GH08677p (nmd) in Drosophila melanogaster

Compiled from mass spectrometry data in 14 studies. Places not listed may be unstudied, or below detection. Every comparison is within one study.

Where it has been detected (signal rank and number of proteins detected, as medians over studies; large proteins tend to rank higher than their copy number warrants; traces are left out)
- male accessory gland  no. 920 of 1500 (1 study)
- prepupa  no. 2100 of 6900 (1 study)
- whole body  no. 1800 of 4900 (2 studies, 1600 to 1900)
- head  no. 2000 of 5800 (2 studies)
- flight muscle  no. 1300 of 2200 (1 study)
- larva  no. 2200 of 5100 (2 studies, 1700 to 2700)
- testis  no. 3200 of 5700 (1 study)

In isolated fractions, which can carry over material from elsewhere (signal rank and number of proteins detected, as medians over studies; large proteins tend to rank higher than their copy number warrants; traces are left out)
- S2 cells, lipid droplets  no. 700 of 4100 (1 study)
- L2-4 cells, final pellet  no. 660 of 3300 (1 study)
- L2-4 cells, soluble nuclear extract  no. 930 of 3800 (1 study)
- L2-4 cells, membranes  no. 1000 of 3900 (1 study)
- Kc167 cells, nucleus  no. 1100 of 3600 (1 study)

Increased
- POLγ exonuclease-deficient mtDNA mutator vs tamas wild-type control [fat body of third instar Drosophila melanogaster larvae]: 1.5x (n=4)

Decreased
- salm knockdown vs wild type [indirect flight muscles of adult Drosophila melanogaster]: 1.8x (n=2)

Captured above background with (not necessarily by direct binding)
- active TurboID-Rab2 Q65L vs inactive TurboID-Rab2 S20N [streptavidin pull-downs of biotinylated proteins from flies with pan-neuronal expression of TurboID-Rab2]: 2.7x (n=4)
- Zuc IP vs OreR control IP [immunoprecipitates from DTME-crosslinked ovaries of Drosophila melanogaster]: 18x (n=3)

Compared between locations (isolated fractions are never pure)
- jump muscle vs flight muscle [Drosophila melanogaster]: 4.2x lower (n=2)